**CTHT_0036700 Calmodulin, Chaetomium thermophilum [G0S7L0]**

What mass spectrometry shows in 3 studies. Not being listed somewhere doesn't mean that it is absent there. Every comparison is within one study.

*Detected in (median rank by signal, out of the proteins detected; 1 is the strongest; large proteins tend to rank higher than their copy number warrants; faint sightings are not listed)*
- cultured cells	no. 800 of 5000 (1 study)
- mycelium	no. 1100 of 3700 (1 study)

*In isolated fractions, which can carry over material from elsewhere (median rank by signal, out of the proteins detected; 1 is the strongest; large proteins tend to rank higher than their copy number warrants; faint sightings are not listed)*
- cultured cells, high-molecular-weight SEC fractions	no. 320 of 3000 (1 study)